# Rattus norvegicus Tenascin (Tnc)

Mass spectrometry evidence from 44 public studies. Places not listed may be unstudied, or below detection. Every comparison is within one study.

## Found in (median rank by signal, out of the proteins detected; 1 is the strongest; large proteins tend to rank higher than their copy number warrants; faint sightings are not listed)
  biotube graft [#44 of 1600 (1 study)]
  skin [#77 of 780 (1 study)]
  colon [#260 of 1800 (1 study)]
  neurointermediate lobe of pituitary [#600 of 7400 (2 studies, 570 to 640)]
  bone marrow mesenchymal stromal cells [#990 of 7300 (1 study)]
  hippocampus [#860 of 4600 (8 studies, middle half 670 to 1200)]
  intestinal fluid [#280 of 480 (1 study)]
  cochlea [#640 of 2000 (1 study)]
  cerebrospinal fluid [#450 of 990 (1 study)]
  thymus [#990 of 3800 (1 study)]
  urine [#740 of 1900 (1 study)]
  medial amygdala [#1200 of 4500 (1 study)]
  cerebellum molecular layer [#1500 of 5100 (1 study)]
  cerebral cortex [#1400 of 3900 (1 study)]
  astrocytes [#1300 of 3700 (1 study)]
  frontal cortex [#1800 of 6700 (1 study)]
  medial prefrontal cortex [#1600 of 4500 (1 study)]
  nucleus accumbens [#1900 of 5900 (2 studies, 1600 to 2200)]
  ovary [#1200 of 2400 (1 study)]
  brain [#1700 of 3600 (4 studies, 860 to 2100)]
  lung [#2500 of 7600 (2 studies, 1700 to 3200)]
  liver [#1800 of 3500 (3 studies, 1200 to 2300)]
  spinal cord [#2700 of 6700 (2 studies, 2400 to 2900)]
  trigeminal ganglion [#2300 of 4800 (1 study)]
  heart primordium [#3200 of 7200 (1 study)]
  kidney [#3000 of 6500 (2 studies, 1900 to 4200)]
  primitive heart tube [#3300 of 7100 (1 study)]
  cerebellar white matter [#2800 of 4900 (1 study)]
  cortical neurons [#2800 of 4700 (1 study)]
  glomerulus [#3900 of 6200 (1 study)]

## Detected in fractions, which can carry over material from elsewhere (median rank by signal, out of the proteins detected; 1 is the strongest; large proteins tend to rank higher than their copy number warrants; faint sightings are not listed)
  hippocampus, synaptoneurosomes [#310 of 3800 (1 study)]
  L6 myoblasts, membranes [#540 of 6200 (1 study)]
  frontal cortex, synaptosomes [#2000 of 6700 (1 study)]

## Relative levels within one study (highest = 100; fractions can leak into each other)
  kidney 100, lung 99, skeletal muscle 35, testis 11
  microvascular fragment spheroids 100, tumor cell spheroids 24

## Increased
  colon tissue of rats; TNBS-induced ulcerative colitis vs untreated control: 2-fold (n=3)
  hippocampus of 8.5-month-old male rats; NHE6 knockout vs wild type: 1.5-fold (n=7)
  neonatal rat ventricular myocytes in culture; Tbx18 transduction vs GFP transduction: 1.6-fold (n=5)

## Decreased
  angiotumoroids of primary rat breast tumor cells co-cultured with adipose-derived microvascular fragments in low-attachment culture vs spheroids of rat adipose-derived microvascular fragments grown in low-attachment culture; angiotumoroid (tumor cells plus microvascular fragments) vs microvascular fragment spheroid: quantified only in MVF spheroid (n=4)

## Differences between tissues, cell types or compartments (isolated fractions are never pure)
  Rattus norvegicus; leg muscle vs kidney: 2.7-fold lower (n=4)
  Rattus norvegicus; testis vs kidney: 8.7-fold lower (n=4)